Sphingosine-1-phosphate phosphatase 1 (SGPP1) in Homo sapiens

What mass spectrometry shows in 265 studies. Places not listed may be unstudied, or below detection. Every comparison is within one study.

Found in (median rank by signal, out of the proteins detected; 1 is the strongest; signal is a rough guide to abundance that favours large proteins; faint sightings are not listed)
- soleus muscle [no. 1500 of 5800 (1 study)]
- NCI-H2030 cells [no. 1800 of 5600 (2 studies, 1200 to 2400)]
- induced hepatocytes [no. 2000 of 5900 (1 study)]
- OECM-1 cells [no. 2400 of 6700 (1 study)]
- microglia [no. 2500 of 7200 (1 study)]
- Flp-In T-REx 293 cells [no. 2800 of 8300 (1 study)]
- head and neck squamous cell carcinoma tumor [no. 3100 of 9200 (1 study)]
- OCI-Ly1 cells [no. 2900 of 7900 (1 study)]
- Burkitt lymphoma tumor [no. 2300 of 4900 (1 study)]
- T cells [no. 2200 of 4400 (1 study)]
- iPSC-derived microglia [no. 2700 of 6700 (2 studies, 2400 to 3100)]
- N/TERT-1 keratinocytes [no. 2900 of 6900 (1 study)]
- kidney [no. 2900 of 6400 (1 study)]
- A673 cells [no. 2900 of 6300 (1 study)]
- MRC-5 cells (Homo sapiens with Simian adenovirus Y25 with Severe acute respiratory syndrome coronavirus 2) [no. 2800 of 5900 (1 study)]
- SCC-25 cells [no. 2100 of 3300 (1 study)]
- DKFZ-BT40 cells [no. 2800 of 5600 (1 study)]
- pancreatic duct-like organoids [no. 2300 of 3900 (1 study)]
- proximal tubular epithelial cells [no. 3000 of 6400 (1 study)]
- DKFZ-BT66 cells [no. 2800 of 5700 (1 study)]
- OV231 cells [no. 3200 of 7200 (1 study)]
- skin fibroblasts [no. 2900 of 5700 (3 studies, 2300 to 5700)]
- cerebellum [no. 2400 of 3800 (1 study)]
- MCF7 and T47D cells [no. 3300 of 7400 (1 study)]
- placenta barrier model [no. 3200 of 7000 (1 study)]
- Ishikawa cells [no. 3200 of 6800 (1 study)]
- THP-1 macrophages [no. 2900 of 5600 (2 studies, 2700 to 3100)]
- HT-1080 cells [no. 3600 of 8500 (2 studies, 3400 to 3800)]
- A549 cells (Homo sapiens with Simian adenovirus Y25 with Severe acute respiratory syndrome coronavirus 2) [no. 3100 of 6400 (1 study)]
- CD4+ CAR-T cells [no. 2800 of 5100 (1 study)]
- hepatocytes [no. 2800 of 5200 (2 studies, 2200 to 3500)]
- Calu-3 cells [no. 3400 of 7400 (2 studies, 3100 to 3700)]
- MRC-5 cells [no. 3000 of 5900 (1 study)]
- NCI-H1568 cells [no. 3300 of 7200 (1 study)]
- chronic lymphocytic leukemia cells [no. 2500 of 4000 (2 studies, 2100 to 2900)]
- U-87 MG cells [no. 3500 of 7900 (2 studies, 3100 to 3900)]
- SNU-C5 cells (Homo sapiens with Escherichia coli) [no. 3800 of 9100 (1 study)]
- fibroblasts [no. 3100 of 6000 (4 studies, 2300 to 4300)]
- LX-2 cells [no. 3400 of 7300 (2 studies, 3000 to 3800)]
- VL-17A cells [no. 3200 of 6100 (1 study)]
- SK-MEL-2 cells [no. 3300 of 6600 (1 study)]
- cultured cancer cells [no. 3700 of 8300 (1 study)]
- LPS141 cells [no. 3300 of 6600 (1 study)]
- Calu-3 cells (Homo sapiens with Severe acute respiratory syndrome coronavirus 2) [no. 3600 of 7500 (2 studies, 3000 to 4100)]
- kidney tubular epithelial cells [no. 4000 of 9200 (1 study)]
- LNCaP AI cells [no. 3400 of 6700 (1 study)]
- hepatic stellate cells [no. 3300 of 6400 (1 study)]
- PC-3 cells [no. 3400 of 6600 (8 studies, middle half 2900 to 3700)]
- HCT116 cells [no. 3500 of 7300 (10 studies, middle half 3300 to 4300)]
- SNU-C5 cells [no. 3700 of 8000 (1 study)]
- pancreatic stellate cells [no. 2700 of 4200 (1 study)]
- iPSC-derived macrophages [no. 3600 of 7200 (2 studies, 2600 to 4500)]
- A549 cells (Homo sapiens with Influenza A virus) [no. 3900 of 8800 (2 studies, 2800 to 5000)]
- 22Rv1 cells [no. 3600 of 7300 (1 study)]
- CD4+ T cells [no. 3800 of 7700 (2 studies, 2600 to 4900)]
- KYSE-270 cells [no. 3900 of 8300 (1 study)]
- foreskin fibroblasts [no. 3700 of 7200 (1 study)]
- U2OS cells [no. 3600 of 7000 (8 studies, middle half 2600 to 4400)]
- JeKo-1 cells [no. 3200 of 5500 (1 study)]
- bladder cancer cell lines [no. 3000 of 4900 (1 study)]
- NCI-H1975 cells [no. 3900 of 7900 (1 study)]
- OVCAR-8 cells [no. 3500 of 6000 (1 study)]
- intermediate monocytes [no. 2900 of 4100 (1 study)]
- Hs 578T cells [no. 3400 of 5800 (1 study)]
- CA1 region of hippocampus [no. 3300 of 5300 (1 study)]
- IMR-90 cells [no. 3900 of 7500 (1 study)]
- Panc-1 cells [no. 3800 of 7200 (4 studies, 2700 to 4900)]
- monocyte-derived macrophages [no. 3400 of 5700 (3 studies, 1700 to 3600)]
- HepG2 cells [no. 4100 of 8200 (7 studies, 2900 to 6100)]
- iPSC-derived astrocytes [no. 3800 of 6900 (2 studies, 3200 to 4400)]
- SNU-423 cells [no. 3800 of 6600 (1 study)]
- BT-549 cells [no. 4000 of 7500 (1 study)]
- MDA-MB-231 cells [no. 3700 of 6400 (12 studies, middle half 2700 to 4400)]
- CD8+ CAR-T cells [no. 3800 of 6400 (1 study)]
- Jurkat cells [no. 4100 of 7500 (3 studies, 3600 to 4800)]
- JJN-3 cells [no. 4400 of 8400 (1 study)]
- SU.86.86 cells [no. 4200 of 7900 (1 study)]
- bone marrow mesenchymal stromal cells [no. 3600 of 5800 (1 study)]
- iPSC-derived endothelial cells [no. 3900 of 6700 (1 study)]
- prostate cancer cells [no. 4700 of 9600 (1 study)]
- MCF-7 cells [no. 4200 of 7400 (11 studies, middle half 2400 to 4700)]
- SKOV3-IP1 cells [no. 3900 of 6300 (1 study)]
- SET-2 cells [no. 3800 of 5900 (1 study)]
- HEK293T cells [no. 4500 of 8100 (4 studies, 3500 to 6000)]
- SUM159PT cells [no. 3700 of 5500 (1 study)]
- GAMG cells [no. 4300 of 7400 (1 study)]
- MCF10A cells [no. 4200 of 7200 (3 studies, 2600 to 5200)]
- A549 cells [no. 4200 of 7200 (15 studies, middle half 3400 to 4900)]
- hippocampus [no. 3600 of 5300 (1 study)]
- HaCaT cells [no. 4700 of 9000 (2 studies, 4500 to 5000)]
- ovarian clear cell carcinoma cells [no. 3900 of 6100 (1 study)]
- PNT1A cells [no. 3700 of 5300 (1 study)]
- KM12SM cells [no. 4100 of 6700 (1 study)]
- HEK293 cells [no. 4500 of 7900 (10 studies, middle half 3400 to 5100)]
- HFFF-TERT fibroblasts (Homo sapiens with Human betaherpesvirus 5) [no. 4500 of 7800 (1 study)]
- SD-1 cells [no. 3900 of 5700 (1 study)]
- MIA PaCa-2 cells [no. 4200 of 6500 (6 studies, 3100 to 5400)]
- Huh7 cells [no. 4400 of 7300 (4 studies, 3600 to 6900)]
- RKO cells [no. 4400 of 7100 (2 studies, 3700 to 5100)]
- BT-20 cells [no. 4700 of 8100 (1 study)]
- SW480 cells [no. 4400 of 6900 (3 studies, 3600 to 4700)]
- fibroblasts (Homo sapiens with Murine respirovirus) [no. 4500 of 7300 (1 study)]
- valve interstitial cells [no. 4600 of 7600 (1 study)]
- cholangiocytes [no. 4600 of 7500 (1 study)]
- A549-hACE2 cells (Homo sapiens with Severe acute respiratory syndrome coronavirus 2) [no. 4300 of 6700 (1 study)]
- EA.hy926 cells [no. 4700 of 7900 (2 studies, 3900 to 5500)]
- iPSC-derived dopaminergic neurons [no. 5000 of 8800 (1 study)]
- mesenchymal stem cells [no. 4400 of 6800 (1 study)]
- liver [no. 4200 of 6100 (3 studies, 3900 to 4400)]
- A549-hACE2 cells [no. 4400 of 6700 (1 study)]
- PSN1 cells [no. 5100 of 8900 (1 study)]
- T47D cells [no. 4300 of 6400 (2 studies, 4000 to 4700)]
- SK-MEL-147 cells [no. 4900 of 8000 (1 study)]
- LS1034 cells [no. 4800 of 7900 (1 study)]
- BLM cells [no. 4800 of 7700 (1 study)]
- glioma stem cells [no. 4600 of 7000 (1 study)]
- 1321N1 cells [no. 5700 of 11000 (1 study)]
- SW1990 cells [no. 4600 of 7000 (1 study)]
- Mast97 cells [no. 5100 of 8700 (1 study)]
- A431 cells [no. 4900 of 7900 (1 study)]
- Caco-2 cells (Homo sapiens with Severe acute respiratory syndrome coronavirus 2) [no. 4700 of 7400 (1 study)]
- BE(2)-C cells [no. 4800 of 7400 (1 study)]
- OV81.2 cells [no. 4700 of 7200 (1 study)]
- 1BR3-hTERT cells [no. 4800 of 7400 (1 study)]
- Hep3B2.1-7 cells [no. 4500 of 6600 (1 study)]
- SW620 cells [no. 4600 of 6800 (1 study)]
- KCNR cells [no. 5200 of 8700 (1 study)]
- SH-SY5Y cells [no. 5200 of 8700 (3 studies, 4400 to 5700)]
- Caco-2 cells [no. 4800 of 7400 (1 study)]
- LS180 cells [no. 5900 of 11000 (1 study)]
- thoracic aorta [no. 4700 of 6800 (1 study)]
- NALM-6 cells [no. 5100 of 8100 (1 study)]
- MAST109 cells [no. 5300 of 8700 (1 study)]
- SK-N-BE(2) cells [no. 5000 of 7600 (1 study)]
- DAOY cells [no. 4800 of 7000 (1 study)]
- K562 cells [no. 5200 of 8100 (3 studies, 3900 to 5700)]
- iPSC-derived retinal pigment epithelium [no. 5000 of 7600 (1 study)]
- iPSC-derived neural cells [no. 5300 of 8300 (1 study)]
- LNCaP cells [no. 5500 of 8800 (1 study)]
- gastric cancer cell lines [no. 5100 of 7500 (1 study)]
- melanoma [no. 5100 of 7300 (1 study)]
- SK-MEL-28 cells [no. 6100 of 11000 (1 study)]
- DLD-1 cells [no. 5700 of 9300 (2 studies, 5100 to 6400)]
- HT-29 cells [no. 5900 of 9400 (2 studies, 5600 to 6200)]
- colorectal tumor [no. 6100 of 10000 (1 study)]
- lung [no. 6100 of 9800 (2 studies, 6100 to 6200)]
- OVCAR-3 cells [no. 5800 of 8700 (2 studies, 4800 to 6800)]
- iPSC-derived cardiomyocytes [no. 6600 of 11000 (1 study)]
- HEK293 Flp-In cells [no. 5800 of 8400 (1 study)]
- embryonic stem cells [no. 6000 of 9000 (1 study)]
- NCI-H929 cells [no. 5900 of 8500 (1 study)]
- embryoid bodies [no. 6100 of 9000 (1 study)]
- MDA-MB-468 cells [no. 6800 of 11000 (1 study)]
- D283 Med cells [no. 6600 of 9600 (1 study)]
- Merkel cell carcinoma xenograft tumor (Homo sapiens with Mus musculus) [no. 7200 of 11000 (1 study)]

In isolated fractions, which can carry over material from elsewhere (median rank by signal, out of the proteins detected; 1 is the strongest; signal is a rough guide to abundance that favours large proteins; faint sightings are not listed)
- HEK293T cells, REEP5-positive ER membrane vesicles [no. 660 of 3700 (1 study)]
- iPSC-derived cardiac fibroblast matrix, decellularized extracellular matrix [no. 1300 of 5700 (1 study)]

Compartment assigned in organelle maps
- endoplasmic reticulum [Flp-In 293 cells, U2OS cells, HEK293 cells, A549 cells]
- endoplasmic reticulum, including peroxisome [HCC827 cells, NCI-H322 cells]

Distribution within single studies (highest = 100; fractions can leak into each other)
- biliary tract cancer cell lines 100, upper aerodigestive tract cancer cell lines 94, pleura cancer cell lines 78, pancreas cancer cell lines 77, down to haematopoietic and lymphoid cancer cell lines 32
- BT-549 cells 100, HCC1937 cells 100, MCF7 cells 79, LCC2 cells 78, down to HCC1187 cells 37
- MDA-MB-231 cells 100, BT-549 cells 75, MDA-MB-468 cells 68, HCC1937 cells 40, down to MDA-MB-453 cells 28
- Kupffer cells 100, hepatocytes 90, hepatic stellate cells 44, liver sinusoidal endothelial cells 9
- foreskin fibroblasts 100, embryonic stem cells 47, embryoid bodies 46
- MN-60 cells 100, KARPAS-45 cells 72, COG-LL-356h cells 54, TALL-104 cells 48, down to REH cells 15
- KYSE-270 cells 100, SU.86.86 cells 83, TT cells 18, COR-L24 cells 1
- NCI-H2030 cells 100, MCF7 cells 63, NCI-H1975 cells 58, LPS141 cells 37, down to K562 cells 20
- MOLM-16 cells 100, NOMO-1 cells 22, K562 cells 9
- fractions of HEK293T cells: REEP5-positive ER membrane vesicles 100, microsomes 11, whole 5
- fractions of HEK293T cells: SEC61b-positive ER membrane vesicles 100, microsomes 19, whole 8
- fractions of MDA-MB-231 cells: motile vesicles 100, blebbisomes 96, large extracellular vesicles 71, small extracellular vesicles 15

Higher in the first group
- human A549 lung adenocarcinoma cells pre-treated with interferon alpha; RTCB knockout vs non-targeting control, both pre-treated with interferon alpha: quantified only in RTCB KO (n=4)
- primary B cells isolated from human peripheral blood and cultured; EBV infection (7 days) vs uninfected: 1.3x (n=3)
- primary B cells isolated from human peripheral blood and cultured; EBV infection (28 days) vs uninfected: 1.6x (n=3)
- 10-week cortical organoids differentiated from human induced pluripotent stem cells vs human induced pluripotent stem cells (UCLiOO017-A-1 line); cortical organoids (IDMA medium) vs undifferentiated iPSCs: quantified only in IDMA organoid (n=3)
- cultured human cells (FamC set); Torin plus ATR inhibitor vs Torin alone: 1.4x (n=4)
- cultured human cells (FamB set); Torin plus ATR inhibitor vs Torin alone: 1.3x (n=4)
- embryoid bodies differentiated from human HS980 embryonic stem cells vs human HS980 embryonic stem cells; embryoid body differentiation vs undifferentiated stem cells: 2.4x (n=3)
- human gingival fibroblasts cultured in vitro; HSV-1 infection 48 h vs 0 h: 1.8x (n=3)
- human gingival fibroblasts cultured in vitro; HSV-1 infection 72 h vs 0 h: 1.6x (n=3)
- patient-derived GNS166 glioma stem cells cultured as adherent neural stem cell cultures; 5 µM FRB44 vs untreated: 2.3x (n=4)
- patient-derived GNS166 glioma stem cells cultured as adherent neural stem cell cultures; 5 µM FRB56 vs untreated: 1.9x (n=4)
- human HCC827 lung adenocarcinoma cells; gefitinib-resistant HCC827/GR vs parental HCC827: 1.5x (n=3)
- human Flp-In T-REx HEK293 cells inducibly expressing V5-FLAG-tagged GCase or empty vector; E326K GCase overexpression vs empty vector: 1.3x (n=2)
- human HEK293T cells; HBO1 overexpression vs empty vector: quantified only in HBO1 overexpression (n=3)
- human HFF-1 foreskin fibroblasts; HCMV infection (72 h) vs mock, in wild-type cells: 1.6x (n=4)
- human HL-60 acute myeloid leukemia cells; venetoclax-azacitidine resistant subline vs parental: 1.8x (n=4)
- human HMC3 microglial cells; narciclasine (24 h) vs DMSO: 1.6x (n=3)
- human HT-29 colorectal adenocarcinoma cells; 50 µM mitragynine (24 h) vs DMSO vehicle: 1.8x (n=5)
- NP-40-insoluble fraction of human IMR90 lung fibroblasts; replicative senescent vs proliferative, both ATP-supplemented: 1.5x (n=4)
- induced hepatocytes differentiated from human iPSCs in culture vs human induced pluripotent stem cells; induced hepatocytes vs iPSCs, both control: 6.3x (n=5)
- human hiPSC-derived Ngn2-induced neurons vs human hiPSCs; Ngn2-induced neurons (18 days) vs hiPSCs: 3.4x (n=2)
- human iPSC-derived cells carrying doxycycline-inducible NGN2, cultured feeder-free; day 7 of neuronal induction vs undifferentiated iPSCs: 1.8x (n=3)
- human iPSC-derived cells carrying doxycycline-inducible NGN2, cultured feeder-free; day 14 of neuronal induction vs undifferentiated iPSCs: 2x (n=3)
- human iPSC-derived endothelial cells vs human induced pluripotent stem cells; iPSC-derived endothelial cells (day 21) vs undifferentiated iPSCs: 4.3x (n=3)
- human induced pluripotent stem cells differentiated into keratinocytes in culture; day 17 of differentiation vs day 0: 5.9x (n=5)
- human KOLF2.1J iPSCs differentiated into neurons in culture; day 7 of neuronal differentiation vs undifferentiated iPSCs: 1.8x (n=5)
- human KOLF2.1J iPSCs differentiated into neurons in culture; day 10 of neuronal differentiation vs undifferentiated iPSCs: 1.5x (n=5)
- human KOLF2.1J iPSCs differentiated into neurons in culture; day 14 of neuronal differentiation vs undifferentiated iPSCs: 1.7x (n=5)
- human KOLF2.1J iPSCs differentiated into neurons in culture; day 28 of neuronal differentiation vs undifferentiated iPSCs: 1.7x (n=5)
- human Ff-I01 iPSCs differentiated into hepatocyte-like cells in 2D culture; day 4 of differentiation vs day 0 iPSCs: 2.1x (n=2)
- human Ff-I01 iPSCs differentiated into hepatocyte-like cells in 2D culture; day 7 of differentiation vs day 0 iPSCs: 2.5x (n=3)
- human Ff-I01 iPSCs differentiated into hepatocyte-like cells in 2D culture; day 9 of differentiation vs day 0 iPSCs: 3x (n=3)
- human Ff-I01 iPSCs differentiated into hepatocyte-like cells in 2D culture; day 11 of differentiation vs day 0 iPSCs: 4.8x (n=3); this study has 3 more such comparisons
- human JMSU1 bladder cancer cells; erdafitinib-resistant vs parental: 1.6x (n=3)
- human K029A melanoma cells; chronic BRAF-inhibitor resistant vs parental, both DMSO-treated: 1.3x (n=3)
- human LNCaP cells grown in charcoal-stripped serum medium; 10 nM R1881 vs ethanol vehicle: 1.9x (n=3)
- human LNCaP cells; compound T (48 h) vs DMSO: 1.6x (n=3)
- human MCF7 breast cancer cells; tamoxifen-resistant (TAMR) vs parental, both serum-starved and unstimulated: 1.9x (n=3)
- human MDA-MB-231 breast cancer cells; palbociclib (7 days) vs DMSO, in serum-containing medium: 1.3x (n=2)
- human MDA-MB-231 triple-negative breast cancer cells; radioresistant vs parental (radiosensitive): 1.7x (n=3)
- human MIA PaCa-2 pancreatic cancer cells; hydroxychloroquine vs water control: quantified only in HCQ (n=3)
- human PANC-1 pancreatic cancer cells; RMC-7977 (168 h) vs DMSO: 3.2x (n=3)
- laser-microdissected cells from formalin-fixed prostate tissue of a patient with signet ring cell carcinoma; signet ring carcinoma cells vs non-cancerous epithelial cells: 5.4x (n=3)
- human RPE1 cells arrested in G1 with palbociclib; palbociclib 6 days vs 2 days: 1.4x (n=3)
- human RPE1 cells arrested in G1 with palbociclib; palbociclib alone (enlarged) vs palbociclib plus Torin1 for 6 days: 1.7x (n=3)
- human RPE1 cells arrested in G1 with palbociclib; enlarged cells vs contact-inhibited cells, both in palbociclib for 6 days: 1.6x (n=3)
- in vitro differentiated human SGBS adipocytes; 10 µM TBBPA vs DMSO (8 days): 1.5x (n=4)
- human SH-SY5Y neuroblastoma cells; FT671 vs DMSO, undifferentiated: quantified only in Undiff FT671 (n=3)
- PMA-differentiated human THP-1 macrophages vs human THP-1 cells; PMA-differentiated M0 macrophages vs undifferentiated THP-1 monocytes: 3.8x (n=3)
- human naive pluripotent stem cells differentiated in 2D culture toward trophectoderm; 2% DMSO vs N2B27 medium without DMSO: 1.5x
- human VCaP prostate cancer cells after 2 days in hormone-deprived medium; 1 nM R1881 for 28 h vs DMSO: 1.7x (n=3)

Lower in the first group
- migrasomes purified from human 786-O renal carcinoma cells; ITM2B knockdown vs control: 1.7x (n=3)
- primary human brain astrocytes cultured from healthy cortical tissue; SARS-CoV-2 infection vs mock: 1.4x (n=3)
- primary chronic lymphocytic leukemia B cells from peripheral blood of patients, cultured ex vivo; 48 h after BCR stimulation vs before stimulation: 2.1x (n=6)
- cultured human cells (FamC set); Torin vs DMSO: 1.5x (n=4)
- cultured human cells (FamB set); Torin vs DMSO: 1.4x (n=4)
- FACS-sorted erythroid cells from in vitro differentiation of human CD34+ hematopoietic stem and progenitor cells; polychromatophilic stage vs late basophilic stage: 1.6x (n=4)
- human HCCLM3 hepatocellular carcinoma cells; TGFB1 (10 ng/mL, 48 h) vs untreated: quantified only in untreated (n=3)
- human FreeStyle 293-F (HEK293) suspension cells; AAV5 triple transfection (72 h) vs mock transfection: 1.6x (n=3)
- mitoplasts from human HEK293 cells; ATPAF1, ATPAF2 and FMC1 triple knockout vs wild type: 1.7x (n=2)
- hepatic progenitor cells (day 9 of differentiation) derived from human embryonic stem cells; HNF4A DNA-binding domain deletion vs wild type, at day 9: quantified only in Day 9 WT (n=4)
- immature hepatocytes (day 16 of differentiation) derived from human embryonic stem cells; HNF4A DNA-binding domain deletion vs wild type, at day 16: 1.5x (n=4)
- human induced pluripotent stem cells 201B7 vs human dermal fibroblasts HDF1388 in culture; iPSC 201B7 vs parental dermal fibroblasts: 3.8x (n=3)
- human induced pluripotent stem cells differentiated into keratinocytes in culture; passage 0 vs day 17 of differentiation: 1.9x (n=5)
- immortalized human KM155C25 skeletal muscle satellite cells; differentiation day 2 (48 h) vs proliferating myoblasts (day -1): 1.4x (n=3)
- immortalized human KM155C25 skeletal muscle satellite cells; differentiation day 3 (72 h) vs proliferating myoblasts (day -1): 1.5x (n=3)
- immortalized human KM155C25 skeletal muscle satellite cells; differentiation day 4 (96 h) vs proliferating myoblasts (day -1): 1.5x (n=3)
- human LNCaP prostate cancer cells vs human RWPE-1 benign prostate epithelial cells; LNCaP prostate cancer cells vs benign RWPE-1 cells, both in MEM: 1.6x (n=3)
- mitochondria isolated from human MCF-7 cells; hypoxia (1% O2) vs normoxia: 3.7x
- human PANC-1 pancreatic cancer cells; P3H1 siRNA vs control siRNA: 2x (n=3)

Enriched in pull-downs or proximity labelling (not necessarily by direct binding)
- anti-HA pull-downs from human glioblastoma cells; CD47 pull-down vs control vector: quantified only in CD47 full length (n=3)
- anti-FLAG pull-downs from human HaCaT keratinocytes expressing FLAG-tagged dengue virus envelope protein; wild-type envelope pull-down vs control pull-down: 8.2x (n=3)
- anti-FLAG pull-downs from human HaCaT keratinocytes expressing FLAG-tagged dengue virus envelope protein; E273T envelope pull-down vs control pull-down: 12x (n=3)
- streptavidin pull-downs from human HEK-293 cells expressing AP-ubiquitin and BirA constructs; BirA-RAD18 vs BirA control, both UV-exposed with biotin: 2.3x (n=3)
- anti-FLAG pull-downs from human HEK293T cells; FLAG-USP19 pull-down vs FLAG-MXRA8 pull-down: 2.3x (n=4)
- human HEK293T cells expressing EMC3-mScarlet epitope-tag constructs; ER-tag anti-HA IP vs control-tag IP: quantified only in ER IP (n=3)
- anti-GFP pull-downs from human U2OS cells; GFP-VPS4a pull-down vs GFP control pull-down: quantified only in VPS4a bait (n=3)

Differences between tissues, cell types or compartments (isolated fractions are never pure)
- Homo sapiens CD4+ T cells; membrane/organelle fraction vs cytosol, resting cells: 4.3x higher (n=3)
- cortical brain tissue of healthy adult humans; isolated cerebral vessels vs bulk cortical tissue: 2.8x higher (n=4)
- Homo sapiens; fibroblasts vs iPSCs: 3.5x higher (n=3)
- Homo sapiens; foreskin fibroblasts vs H9 embryonic stem cells: 2.1x higher (n=3)
- human HEK293T cells expressing cleavable epitope-tagged REEP5; microsomes vs cell lysate: 2.3x higher (n=3)
- Homo sapiens; hepatic stellate cells vs hepatocytes: 2x lower (n=3)
- Homo sapiens; liver sinusoidal endothelial cells vs hepatocytes: 9.9x lower (n=3)
- extracellular vesicles from human MDA-MB-231 breast cancer cells; MoVes vs small EVs: 7.1x higher (n=3)
- Homo sapiens; RKO cells vs iPSCs: 2.5x higher (n=3)

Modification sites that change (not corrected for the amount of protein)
- S101 phosphorylation (Q9BX95): human cardiac myocytes (HCM) in culture; 10% serum (10 min) vs untreated: 2.5x higher (n=4)
- S101 phosphorylation (Q9BX95): human PANC-1 pancreatic carcinoma cells; vvDD-IL2 vaccinia virus infection vs mock: 1.3x lower (n=4)
- S101 phosphorylation (Q9BX95): human SW-480 colorectal adenocarcinoma cells; LB-100 (4 µM, 12 h) vs untreated: 2.1x higher (n=4)
- S112 phosphorylation (Q9BX95): human A549-ACE2 cells; SARS-CoV-2 infection (24 h) vs mock: 1.6x higher (n=3)
- S112 phosphorylation (Q9BX95): human ACHN kidney cancer cells with RICTOR shRNA vs human ACHN kidney cancer cells with scrambled shRNA; RICTOR shRNA vs scrambled shRNA, both not irradiated: 1.9x lower (n=4)
- S112 phosphorylation (Q9BX95): human NCI-H358 lung cancer cells; MRTX1257 (72 h) vs DMSO: 1.3x lower (n=4)
- S112 phosphorylation (Q9BX95): human Jurkat T cells; activation for 6 h vs unstimulated: 1.5x higher (n=3)
- S112 phosphorylation (Q9BX95): human MM.1S multiple myeloma cells; 18 nM carfilzomib (24 h) vs DMSO: 7x higher (n=3)
- S112 phosphorylation (Q9BX95): human RPE-1 retinal pigment epithelial cells; DYRK1A(WT)-SFB overexpression vs parental: 1.6x higher (n=4)
- S112 phosphorylation (Q9BX95): human RPE-1 retinal pigment epithelial cells; kinase-dead DYRK1A(K188R)-SFB vs wild-type DYRK1A-SFB overexpression: 1.5x lower (n=4)
- S112 phosphorylation (Q9BX95): human SW-480 colorectal adenocarcinoma cells; LB-100 (4 µM, 12 h) vs untreated: 2.2x lower (n=4)
- S36 phosphorylation (Q9BX95): human PANC-1 pancreatic carcinoma cells; vvDD-IL2 vaccinia virus infection vs mock: 2x higher (n=4)